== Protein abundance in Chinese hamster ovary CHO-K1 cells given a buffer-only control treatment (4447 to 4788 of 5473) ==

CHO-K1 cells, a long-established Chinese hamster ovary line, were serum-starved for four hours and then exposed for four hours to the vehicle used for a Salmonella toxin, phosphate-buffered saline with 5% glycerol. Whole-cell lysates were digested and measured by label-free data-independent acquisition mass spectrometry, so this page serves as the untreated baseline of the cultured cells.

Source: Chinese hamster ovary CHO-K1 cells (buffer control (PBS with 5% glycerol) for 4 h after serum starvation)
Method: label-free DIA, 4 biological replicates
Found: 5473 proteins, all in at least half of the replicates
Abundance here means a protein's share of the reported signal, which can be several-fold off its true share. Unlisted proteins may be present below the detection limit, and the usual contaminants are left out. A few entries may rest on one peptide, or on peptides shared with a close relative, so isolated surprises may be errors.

I79_014493, Putative E3 ubiquitin-protein ligase UBR7 — 11 ppm
Exoc6b, Exocyst complex component — 11 ppm
I79_017942, Coiled-coil domain-containing protein 21 — 11 ppm
I79_016567, Zinc finger E-box-binding homeobox 2 — 11 ppm, seen in 3 of 4
I79_021627, Calmodulin-regulated spectrin-associated protein 1 — 11 ppm
I79_005059, Putative cation-transporting ATPase 13A1 — 11 ppm
I79_013592, Heterogeneous nuclear ribonucleoprotein M — 11 ppm
I79_010036, polynucleotide adenylyltransferase — 11 ppm
I79_002649, Actin-related protein 5 — 11 ppm
I79_010214, Thrombospondin-1 — 11 ppm
Il18, Interleukin-18 — 11 ppm
I79_023444, Centromere protein S — 11 ppm, seen in 3 of 4
I79_013950, Methyl-CpG-binding protein 2 — 11 ppm
I79_014893, Down syndrome critical region protein 3-like — 11 ppm
I79_025411, Alpha-1,4 glucan phosphorylase — 11 ppm
Bcl9l, B cell CLL/lymphoma 9-like — 11 ppm
Golph3l, Golgi phosphoprotein 3-like — 11 ppm
Usp16, Ubiquitin carboxyl-terminal hydrolase 16 — 11 ppm
I79_017793, Hepatoma-derived growth factor-related protein 3 — 11 ppm
I79_009920, Exocyst complex component Sec8 — 11 ppm
I79_020215, Actin-related protein 10 — 11 ppm
I79_014166, E3 SUMO-protein ligase CBX4 — 11 ppm
I79_009767, Structural maintenance of chromosomes protein 6 — 11 ppm
I79_016513, Heat shock factor protein 4 — 11 ppm
Rad9a, Cell cycle checkpoint control protein — 11 ppm
I79_015147, Trinucleotide repeat-containing gene 6B protein — 11 ppm
Zhx1, Zinc fingers and homeoboxes protein 1 — 11 ppm
I79_023963, ER lumen protein retaining receptor 3 — 11 ppm
I79_014937, Sorting nexin-18 — 11 ppm
I79_010466, 2-oxoglutarate and iron-dependent oxygenase domain-containing protein 1 — 11 ppm
I79_007965, Tuberin — 11 ppm
I79_006541, TSC22 domain family protein 1 — 11 ppm
I79_018868, Peroxisomal membrane protein PEX14 — 11 ppm
I79_011633, Replication factor C subunit 2 — 11 ppm
Bag5, BAG family molecular chaperone regulator 5 — 11 ppm
Polg, DNA polymerase subunit gamma-1 — 11 ppm
I79_015673, BAG family molecular chaperone regulator 2 — 11 ppm
Cdkn1a, Cyclin dependent kinase inhibitor 1A — 11 ppm
I79_010760, NF-kappa-B inhibitor alpha — 11 ppm
I79_010301, Polyhomeotic-like protein 3 — 11 ppm
I79_001733, Mitogen-activated protein kinase 7 — 11 ppm
I79_006797, non-specific serine/threonine protein kinase — 11 ppm
I79_019230, Inositol 1,4,5-trisphosphate receptor type 3 — 11 ppm
Pam, Peptidyl-glycine alpha-amidating monooxygenase B — 11 ppm
I79_015837, Malic enzyme — 11 ppm
Timm9, Mitochondrial import inner membrane translocase subunit — 11 ppm
I79_011383, E3 ubiquitin-protein ligase UBR5 — 11 ppm
I79_016405, glyceraldehyde-3-phosphate dehydrogenase (phosphorylating) — 11 ppm
Lats1, non-specific serine/threonine protein kinase — 11 ppm
H671_xg20512, SH3 domain-containing kinase-binding protein 1 — 11 ppm
I79_002861, PHD finger protein 21A — 11 ppm
I79_004581, Histone-lysine N-methyltransferase SETDB1 — 11 ppm
Mettl3, mRNA m(6)A methyltransferase — 11 ppm
I79_024613, Mitogen-activated protein kinase kinase kinase kinase 5 — 11 ppm
I79_023473, Calcium-binding protein 39 — 11 ppm
I79_018310, FGFR1 oncogene partner — 11 ppm
I79_019215, Two pore calcium channel protein 1 — 11 ppm
Ubtd1, Ubiquitin domain containing 1 — 11 ppm
I79_022142, Spindle assembly abnormal protein 6 homolog — 11 ppm
I79_011298, [histone H3]-lysine(36) N-trimethyltransferase — 11 ppm
I79_005629, UDP-glucuronic acid decarboxylase 1 — 11 ppm
Them6, Protein THEM6 — 11 ppm
I79_019798, C-Rel proto-oncogene protein — 11 ppm
I79_012434, TATA-box-binding protein — 11 ppm
I79_018767, Retinal dehydrogenase 1 — 11 ppm
Haus8, 4HAUS augmin-like complex, subunit 8 — 11 ppm
I79_008254, Forkhead box protein J3 — 11 ppm
I79_008978, Neogenin — 11 ppm
H671_1g3502, Skin-specific protein 32 — 11 ppm
Ubxn8, UBX domain protein 8 — 11 ppm
Ears2, Nondiscriminating glutamyl-tRNA synthetase EARS2, mitochondrial — 11 ppm
Mindy1, Ubiquitin carboxyl-terminal hydrolase — 11 ppm
Prmt9, Protein arginine N-methyltransferase 9 isoform X2 — 11 ppm
I79_010225, Vasculin — 11 ppm
Hps6, Hermansky-Pudlak syndrome 6 protein homolog — 11 ppm
I79_013837, Splicing factor Cactin — 11 ppm
Mospd3, Motile sperm domain containing 3 — 11 ppm
Mcm10, Protein MCM10 homolog — 11 ppm
I79_011344, tRNA-dihydrouridine synthase 2-like — 11 ppm
Brat1, BRCA1-associated ATM activator 1 — 11 ppm
I79_011812, A-kinase anchor protein 8-like — 11 ppm
I79_009216, Protein strawberry notch-like 2 — 11 ppm
I79_004062, DNA repair protein RAD51-like 2 — 11 ppm
I79_019508, Transmembrane anterior posterior transformation protein 1 — 11 ppm
I79_001716, Lethal(2) giant larvae protein-like 1 — 11 ppm
I79_024489, 28S ribosomal protein S2, mitochondrial — 11 ppm
I79_014720, Alpha-parvin — 11 ppm
Cir1, Corepressor interacting with RBPJ 1 — 11 ppm
LOC100771813, MAGE family member A9 — 11 ppm
I79_007374, Titin — 11 ppm
I79_004970, Inositol polyphosphate 5-phosphatase OCRL-1 — 11 ppm
I79_010726, Nonsense-mediated mRNA decay factor SMG8 — 11 ppm
Mtfr2, Mitochondrial fission regulator — 11 ppm
Srbd1, S1 RNA binding domain 1 — 11 ppm
Azgp1, Alpha-2-glycoprotein 1, zinc — 11 ppm
I79_009382, acylglycerol lipase — 11 ppm
I79_011627, Williams-Beuren syndrome chromosomal region 16 protein-like — 11 ppm
Rcbtb1, RCC1 and BTB domain-containing protein 1 — 11 ppm
I79_007686, Arf-GAP with GTPase, ANK repeat and PH domain-containing protein 3 — 11 ppm
B3gntl1, UDP-GlcNAc:betaGal beta-1,3-N-acetylglucosaminyltransferase-like 1 — 11 ppm
I79_017470, Selenocysteine lyase — 11 ppm
Vipas39, Spermatogenesis-defective protein 39 homolog — 11 ppm
Shoc2, Leucine-rich repeat protein SHOC-2 — 11 ppm
I79_017954, Stathmin — 11 ppm
I79_006875, Ganglioside-induced differentiation-associated protein 2 — 11 ppm
Vasn, Vasorin — 11 ppm
Ep300, histone acetyltransferase — 10 ppm
Pagr1, PAXIP1-associated glutamate-rich protein 1 — 10 ppm
I79_004457, Upstream-binding protein 1 — 10 ppm
Wdcp, WD repeat and coiled-coil-containing protein — 10 ppm
I79_009894, Zinc finger CCCH-type with G patch domain-containing protein — 10 ppm
Ralgapb, Protein KIAA1219 — 10 ppm
I79_001710, ATP synthase mitochondrial F1 complex assembly factor 2 — 10 ppm
I79_014747, C-myc promoter-binding protein — 10 ppm
I79_007409, Protein VAC14 homolog — 10 ppm
I79_013033, 60S ribosome subunit biogenesis protein NIP7-like — 10 ppm
I79_020918, ATP-citrate synthase — 10 ppm
I79_022935, Dedicator of cytokinesis protein 1 — 10 ppm
I79_014394, Myelin protein P0 — 10 ppm
Slc30a6, Solute carrier family 30 (zinc transporter), member 6 — 10 ppm
Gtpbp10, GTP-binding protein 10 — 10 ppm
I79_026122, ATPase family AAA domain-containing protein 2 — 10 ppm
I79_007502, Gamma-glutamyltransferase 7 — 10 ppm
I79_014634, F-box only protein 6 — 10 ppm
Tfap4, Transcription factor AP-4 — 10 ppm
I79_025709, Calcium-binding and coiled-coil domain-containing protein 1 — 10 ppm
I79_004753, ethanolamine kinase — 10 ppm
H671_4g12804, Claudin domain-containing protein 1 — 10 ppm
I79_021907, Transcription factor MafF — 10 ppm, seen in 3 of 4
I79_016520, FH1/FH2 domain-containing protein 1 — 10 ppm
I79_018637, WD repeat-containing protein 55 — 10 ppm, seen in 3 of 4
Wdr13, WD repeat domain 13 — 10 ppm
I79_008280, Protein kinase C alpha type — 10 ppm
Mon1b, Vacuolar fusion protein MON1 homolog — 10 ppm
I79_000105, Centromere protein F — 10 ppm
Xdh, Xanthine dehydrogenase/oxidase — 10 ppm
I79_019266, Sulfhydryl oxidase — 10 ppm
I79_024599, Retinol dehydrogenase 13 — 10 ppm
I79_010091, Phosphate transporter — 10 ppm
I79_005556, F-box only protein 38 — 10 ppm
Crat, Carnitine O-acetyltransferase — 10 ppm
LIG4, DNA ligase 4 — 10 ppm
Med11, Mediator of RNA polymerase II transcription subunit 11 — 10 ppm
I79_011243, Vacuolar protein sorting-associated protein 8-like — 10 ppm
Vamp4, Vesicle-associated membrane protein 4 — 10 ppm
I79_003639, Tyrosine-protein kinase SgK223 — 10 ppm
Fam50b, Family with sequence similarity 50, member B — 10 ppm
I79_012806, Glyceraldehyde-3-phosphate dehydrogenase, testis-specific — 10 ppm
I79_003190, VWFA and cache domain-containing protein 1 — 10 ppm
Senp7, Sentrin-specific protease 7 — 10 ppm
Rbl2, RB transcriptional corepressor like 2 — 10 ppm
I79_012538, Bcl10-interacting CARD protein — 10 ppm
I79_004195, Eyes absent homolog — 10 ppm
Nr2c2ap, Nuclear receptor 2C2-associated protein — 10 ppm
Rab3ip, RAB3A-interacting protein — 10 ppm
Ndor1, NADPH-dependent diflavin oxidoreductase 1 — 10 ppm
I79_019419, Protein-serine/threonine kinase — 10 ppm
Fbxo11, F-box only protein 11 — 10 ppm
Med4, Mediator of RNA polymerase II transcription subunit 4 — 10 ppm
I79_024607, Mitoguardin 2 — 10 ppm
Ppcdc, Phosphopantothenoylcysteine decarboxylase — 10 ppm
I79_010095, IkappaB kinase — 10 ppm
I79_005269, Zinc finger C3H1 domain-containing protein — 9.9 ppm
Cers2, Ceramide synthase 2 — 9.9 ppm
Arpc1a, Actin-related protein 2/3 complex subunit — 9.9 ppm
I79_007378, Mothers against decapentaplegic homolog — 9.9 ppm
I79_001352, Tubby-like protein — 9.9 ppm
I79_000301, Plexin-A1 — 9.9 ppm
I79_016065, FCH and double SH3 domains protein 1 — 9.9 ppm
I79_011063, Serine/threonine-protein kinase 3 — 9.9 ppm
I79_019098, Phospholipase DDHD1 — 9.9 ppm
RTEL1, Regulator of telomere elongation helicase 1 — 9.8 ppm
Ttc9c, Tetratricopeptide repeat protein 9C — 9.8 ppm
Ptcd1, Pentatricopeptide repeat-containing protein 1 — 9.8 ppm
I79_007832, Vezatin — 9.8 ppm
I79_015633, DNA mismatch repair protein Msh3 — 9.8 ppm
I79_006825, Disco-interacting protein 2-like A — 9.8 ppm
Foxo3, Forkhead box O3 — 9.8 ppm
I79_013624, Ankyrin repeat and SAM domain-containing protein 1A — 9.8 ppm
C1H14orf119, RIKEN cDNA 1700123O20 gene — 9.8 ppm
Dpcd, Protein DPCD — 9.8 ppm
I79_005747, tRNA (uracil(54)-C(5))-methyltransferase — 9.8 ppm
I79_022274, Uncharacterized protein C1orf50-like — 9.8 ppm
Bco2, Carotenoid-cleaving dioxygenase, mitochondrial — 9.7 ppm
I79_022224, Non-structural maintenance of chromosomes element 4 — 9.7 ppm
Tmem223, Transmembrane protein — 9.7 ppm
Ncoa1, Nuclear receptor coactivator — 9.7 ppm
I79_006214, Dedicator of cytokinesis protein 11 — 9.7 ppm
I79_015219, Phosphatidylcholine:ceramide cholinephosphotransferase 1 — 9.7 ppm
Flad1, FAD synthase — 9.7 ppm
I79_018654, Carnitine O-palmitoyltransferase 1, liver isoform — 9.7 ppm
I79_007529, Cystine/glutamate transporter — 9.7 ppm
I79_021171, HECT-type E3 ubiquitin transferase — 9.7 ppm
Orc2, Origin recognition complex subunit 2 — 9.7 ppm
I79_000253, Methenyltetrahydrofolate synthetase domain-containing protein — 9.6 ppm
Chtf8, Chromosome transmission fidelity protein 8 homolog — 9.6 ppm
I79_001324, NHL repeat-containing protein 1 — 9.6 ppm
I79_024002, Protein arginine N-methyltransferase 6 — 9.6 ppm
I79_024680, Zinc-binding alcohol dehydrogenase domain-containing protein 2 — 9.6 ppm
I79_003250, Phosphoinositide 3-kinase regulatory subunit 4 — 9.6 ppm
Mettl18, protein-histidine N-methyltransferase — 9.6 ppm
I79_020445, Zinc finger Ran-binding domain-containing protein 2 — 9.5 ppm
I79_022007, Homeobox protein SIX4 — 9.5 ppm
Polr3d, DNA-directed RNA polymerase III subunit RPC4 — 9.5 ppm
I79_024030, Cytochrome P450 — 9.5 ppm, seen in 3 of 4
I79_025683, Mediator of RNA polymerase II transcription subunit 24 — 9.5 ppm
Chd2, DNA helicase — 9.5 ppm
Atg13, Autophagy-related protein 13 — 9.5 ppm
I79_013371, non-specific serine/threonine protein kinase — 9.5 ppm
I79_005232, Protein LAP2 — 9.4 ppm
I79_001484, 65 kDa Yes-associated protein — 9.4 ppm
Afap1, Actin filament-associated protein 1 — 9.4 ppm
I79_016257, Lysosome-associated membrane glycoprotein 2 — 9.4 ppm
I79_012588, Myomegalin — 9.4 ppm
Wars2, tryptophan--tRNA ligase — 9.4 ppm
Mrpl57, Mitochondrial ribosomal protein L57 — 9.4 ppm
I79_013333, Male-enhanced antigen 1 — 9.4 ppm
I79_008735, Magnesium transporter — 9.4 ppm
Sp1, Transcription factor Sp1 — 9.4 ppm
I79_004853, Zinc finger protein 281 — 9.4 ppm
Stxbp5, Syntaxin binding protein 5 (tomosyn) — 9.3 ppm
I79_020941, SLAIN motif-containing protein 2 — 9.3 ppm
Adar, Adenosine deaminase, RNA-specific — 9.3 ppm
I79_021878, Zinc transporter ZIP10 — 9.3 ppm
I79_002116, ubiquitinyl hydrolase 1 — 9.3 ppm
I79_016033, Rho GTPase-activating protein 21 — 9.3 ppm
Tmbim6, Bax inhibitor 1 — 9.3 ppm
Ift140, Intraflagellar transport 140 — 9.3 ppm
Gcc1, GRIP and coiled-coil domain-containing protein 1 — 9.3 ppm
Stard13, StAR related lipid transfer domain containing 13 — 9.2 ppm
Ndufab1, Acyl carrier protein — 9.2 ppm
I79_014232, Neuron navigator 3 — 9.2 ppm
I79_015560, General transcription factor IIH subunit 3 — 9.2 ppm
I79_013322, Tubulin-specific chaperone C — 9.2 ppm
Slc35c2, Solute carrier family 35 member C2 — 9.2 ppm
I79_023892, TBC1 domain family member 1 — 9.2 ppm
Atg101, Autophagy-related protein 101 — 9.2 ppm
I79_018903, Histone-lysine N-methyltransferase, H3 lysine-9 specific 5 — 9.1 ppm
I79_015539, Poliovirus receptor-related protein 3 — 9.1 ppm
I79_012220, tRNA isopentenyltransferase, mitochondrial — 9.1 ppm
I79_025016, Phospholipid-transporting ATPase IF — 9.1 ppm
I79_009579, ETS translocation variant 3 — 9.1 ppm
Timm10b, Mitochondrial import inner membrane translocase subunit — 9.1 ppm
I79_013976, Calcium-transporting ATPase — 9.1 ppm
Dmd, Dystrophin — 9.1 ppm
Strbp, Spermatid perinuclear RNA-binding protein — 9.1 ppm
I79_025626, exo-alpha-sialidase — 9.1 ppm
Pik3r1, Phosphatidylinositol 3-kinase regulatory subunit alpha — 9.1 ppm
Tma16, Translation machinery-associated protein 16 — 9.1 ppm
I79_000052, F-box only protein 28 — 9 ppm
Stx18, Syntaxin-18 — 9 ppm
Rfx5, DNA-binding protein RFX5 — 9 ppm
NADH2, NADH-ubiquinone oxidoreductase chain 2 — 9 ppm
I79_007015, Breast carcinoma-amplified sequence 3-like — 9 ppm
I79_023576, Uncharacterized protein C10orf118-like — 9 ppm
I79_015121, Coiled-coil domain-containing protein 126 — 9 ppm
Med21, Mediator of RNA polymerase II transcription subunit 21 — 9 ppm
I79_005662, Homeobox protein Hox-B8 — 9 ppm
I79_024724, Alpha-1,4 glucan phosphorylase — 9 ppm
I79_015749, RING-type E3 ubiquitin transferase — 9 ppm
Wac, WW domain-containing adapter protein with coiled-coil — 9 ppm
I79_016388, NADH dehydrogenase [ubiquinone] 1 beta subcomplex subunit 8, mitochondrial — 8.9 ppm
I79_013612, ubiquitinyl hydrolase 1 — 8.9 ppm
I79_002612, Uncharacterized protein C20orf117 — 8.9 ppm
I79_015569, Nuclear receptor corepressor 2 — 8.9 ppm
I79_012023, 5'-nucleotidase — 8.9 ppm
Pak3, Serine/threonine-protein kinase PAK 3 — 8.9 ppm
Glrx, Glutaredoxin-1 — 8.9 ppm
I79_017746, Gamma-tubulin complex component 6 — 8.8 ppm
Tcirg1, V-type proton ATPase subunit a — 8.8 ppm
Thbs3, Thrombospondin-3 — 8.8 ppm
I79_002458, GATA zinc finger domain-containing protein 1 — 8.8 ppm
I79_012310, Uncharacterized protein C14orf43 — 8.8 ppm
I79_011279, Coiled-coil domain-containing protein 72 — 8.8 ppm
I79_015895, Sorbin and SH3 domain-containing protein 1 — 8.8 ppm
I79_014928, Putative ATP-dependent RNA helicase YTHDC2 — 8.8 ppm
I79_009237, Receptor expression-enhancing protein — 8.8 ppm
I79_000712, UPF0636 protein C4orf41-like — 8.8 ppm
Phf6, PHD finger protein 6 — 8.8 ppm
LOC100751550, ascorbate ferrireductase (transmembrane) — 8.8 ppm
I79_000079, non-specific serine/threonine protein kinase — 8.8 ppm
Slmap, Sarcolemma associated protein — 8.8 ppm
Pigw, Phosphatidylinositol-glycan biosynthesis class W protein — 8.8 ppm
I79_013039, Methionine synthase reductase, mitochondrial — 8.8 ppm
I79_011728, Contactin-associated protein 1 — 8.8 ppm
I79_012649, Creatine kinase M-type — 8.8 ppm
I79_002628, Uncharacterized protein KIAA0406-like — 8.7 ppm
Sdcbp, Syndecan binding protein — 8.7 ppm
Mtmr14, Myotubularin-related protein 14 — 8.7 ppm
I79_012920, Myotubularin-related protein 10 — 8.7 ppm
I79_013790, Growth factor receptor-bound protein 14 — 8.7 ppm
Agpat3, 1-acyl-sn-glycerol-3-phosphate acyltransferase gamma — 8.7 ppm
I79_005808, CKLF-like MARVEL transmembrane domain-containing protein 3 — 8.7 ppm
I79_001907, Terminal uridylyltransferase 4 — 8.7 ppm
I79_005594, Uncharacterized protein CXorf23-like — 8.7 ppm
I79_015512, Atrial natriuretic peptide-converting enzyme — 8.7 ppm
I79_009305, Lysine-specific demethylase 4A — 8.7 ppm
I79_007470, Triple functional domain protein — 8.7 ppm
I79_022388, Polycystic kidney disease and receptor for egg jelly-related protein — 8.7 ppm
Xpc, DNA repair protein complementing XP-C cells isoform X1 — 8.7 ppm
I79_006134, Protein diaphanous-like 3 — 8.7 ppm
I79_008783, Uncharacterized protein C1orf109-like — 8.7 ppm
I79_012570, Sequestosome-1 — 8.6 ppm
I79_006794, Protein kinase C-binding protein 1 — 8.6 ppm
C1d, Nuclear nucleic acid-binding protein C1D — 8.6 ppm, seen in 3 of 4
Ptcd2, Pentatricopeptide repeat-containing protein 2, mitochondrial — 8.6 ppm
Cisd3, CDGSH iron sulfur domain 3 — 8.6 ppm
Maip1, M-AAA protease-interacting protein 1, mitochondrial isoform X1 — 8.6 ppm
I79_023228, Smith-Magenis syndrome chromosome region candidate gene 7 protein-like — 8.6 ppm
I79_015669, Zinc finger protein 451 — 8.6 ppm
I79_016796, TIMELESS-interacting protein — 8.6 ppm
I79_010661, Calcium uniporter protein — 8.6 ppm
Bloc1s5, Biogenesis of lysosome-related organelles complex 1 subunit 5 — 8.6 ppm
I79_018982, PERQ amino acid-rich with GYF domain-containing protein 2 — 8.6 ppm
I79_010532, Myotubularin-related protein 12 — 8.6 ppm
I79_021422, Protein-S-isoprenylcysteine O-methyltransferase — 8.5 ppm
Thap11, THAP domain-containing protein 11 — 8.5 ppm
I79_013115, Uncharacterized protein C1orf226 — 8.5 ppm, seen in 3 of 4
Ttc17, Tetratricopeptide repeat domain 17 — 8.5 ppm
LOC100756398, Cytochrome c oxidase assembly factor 7 — 8.4 ppm
I79_005111, Phosphatidylinositol 3-kinase regulatory subunit beta — 8.4 ppm
I79_002203, Transcription initiation factor TFIID subunit 4 — 8.4 ppm
Nfib, Nuclear factor 1 — 8.4 ppm
I79_020212, 60S ribosomal protein L37 — 8.4 ppm
I79_001830, DnaJ-like subfamily B member 4 — 8.4 ppm
I79_017538, Terminal uridylyltransferase 7 — 8.4 ppm
I79_015053, Autophagy protein 5 — 8.4 ppm
C2H5orf22, RIKEN cDNA 6030458C11 gene — 8.4 ppm
I79_005238, RuvB-like helicase — 8.4 ppm
I79_006704, alpha-1,2-Mannosidase — 8.4 ppm
I79_003097, mitogen-activated protein kinase kinase — 8.3 ppm
I79_014732, HEAT repeat-containing protein 5B — 8.3 ppm
I79_017430, Selenoprotein M — 8.3 ppm, seen in 3 of 4
Becn1, Beclin-1 — 8.3 ppm
I79_022890, UPF0378 protein KIAA0100 — 8.3 ppm
I79_010475, Homocysteine-responsive endoplasmic reticulum-resident ubiquitin-like domain member 1 protein — 8.3 ppm
MED6, Mediator of RNA polymerase II transcription subunit 6 — 8.3 ppm
I79_000921, Caskin-2 — 8.3 ppm
I79_013174, E3 ubiquitin-protein ligase RING1 — 8.3 ppm
Dab2ip, Disabled homolog 2-interacting protein isoform X6 — 8.3 ppm
I79_025114, Amyloid beta A4 protein-binding family B member 1 — 8.3 ppm
SIRT5, NAD-dependent protein deacylase sirtuin-5, mitochondrial — 8.3 ppm